# Staphylococcus aureus Transcriptional regulator SarA (sarA) [Q2G2U9]

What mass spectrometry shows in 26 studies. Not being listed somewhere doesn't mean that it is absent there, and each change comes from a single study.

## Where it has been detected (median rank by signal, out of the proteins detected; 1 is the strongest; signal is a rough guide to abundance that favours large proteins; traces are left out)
cultured cells [no. 120 of 1300 (22 studies, middle half 74 to 170)]

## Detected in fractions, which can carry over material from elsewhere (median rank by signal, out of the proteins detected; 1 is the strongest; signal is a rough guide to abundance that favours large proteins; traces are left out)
cultured cells, culture medium [no. 150 of 1400 (1 study)]
cultured cells, cytoplasm [no. 190 of 730 (1 study)]

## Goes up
xdrA mutant vs wild type, stationary phase (15 h) — secreted proteins (TCA-precipitated culture supernatant) of Staphylococcus aureus USA300 LAC grown in TSB for 15 h — 1.7x (n=3)
crizotinib (0.5x MIC, 1 h) vs untreated — S. aureus Newman cultured in TSB — 1.6x (n=3)
crizotinib (0.5x MIC, 2 h) vs untreated — S. aureus Newman cultured in TSB — 2.2x (n=3)
6 µM L15 (5 h) vs DMSO — Staphylococcus aureus USA300 Lac (JE2) cells — 1.6x (n=4)
16 h vs 3 h of growth — cells of Staphylococcus aureus USA300 LAC grown in TSB — 1.9x (n=4)
16 h vs 3 h of growth — secreted proteins from Staphylococcus aureus USA300 LAC cultures grown in TSB — 2x (n=4)

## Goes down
pooled human serum (2 h) vs RPMI 1640 medium (2 h) — Staphylococcus aureus strain BPH2760 cultured cells — 1.5x (n=6)
monensin-resistant mutant 2 vs susceptible parent strain — Staphylococcus aureus USA300 JE2 strains grown in Mueller-Hinton broth — 2.1x (n=2)
monensin-resistant mutant 3 vs susceptible parent strain — Staphylococcus aureus USA300 JE2 strains grown in Mueller-Hinton broth — 1.7x (n=2)
monensin-resistant mutant 4 vs susceptible parent strain — Staphylococcus aureus USA300 JE2 strains grown in Mueller-Hinton broth — 2x (n=2)

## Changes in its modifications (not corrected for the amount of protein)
S106 phosphorylation (Q2G2U9): stp deletion vs wild type — Staphylococcus aureus cultures exposed to acidic DMEM — 2.2x lower (n=4)